**Metabolite changes in Symbiodinium microadriaticum cultures after antibiotic and detergent removal of associated bacteria**

Symbiodinium microadriaticum is a coral endosymbiotic dinoflagellate whose cultures carry associated bacteria. Cultures were treated briefly with the detergent Triton X-100 and then for 48 hours with a broad antibiotic mix (penicillin, ampicillin, streptomycin, kanamycin, neomycin and ciprofloxacin). After five days of recovery, they were compared with untreated cultures by targeted GC-MS. The study proposes that bacteria such as Labrenzia and Marinobacter supply the plant hormone indole-3-acetic acid (auxin), which promotes algal growth.

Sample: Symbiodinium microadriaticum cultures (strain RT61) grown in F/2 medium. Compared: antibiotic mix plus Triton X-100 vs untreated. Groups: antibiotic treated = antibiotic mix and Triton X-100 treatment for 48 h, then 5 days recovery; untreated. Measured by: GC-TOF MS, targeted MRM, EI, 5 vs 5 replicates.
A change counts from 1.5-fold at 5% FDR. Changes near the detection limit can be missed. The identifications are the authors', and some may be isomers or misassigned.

Of 64 compounds tested, 4 were higher and 2 lower in “antibiotic treated” than in “untreated”.

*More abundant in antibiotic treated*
Name	Fold change	Same direction in
Glutamic acid	1.9-fold	5/5
Glutamine	1.8-fold	5/5
Caprylic acid	1.7-fold	5/5
myo-Inositol	1.5-fold	5/5

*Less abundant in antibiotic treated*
Compound	Fold change	Same direction in
Gluconic acid	2-fold	5/5
Indoleacetic acid	1.6-fold	5/5

Indole-3-acetic acid is lower after bacterial depletion, consistent with the idea that associated bacteria supply this auxin. Glutamic acid and glutamine, central to nitrogen assimilation, are higher, while gluconic acid is lower. Some of these changes may reflect the loss of bacterial cells from the pellet, or direct antibiotic effects on the alga, rather than algal metabolism alone.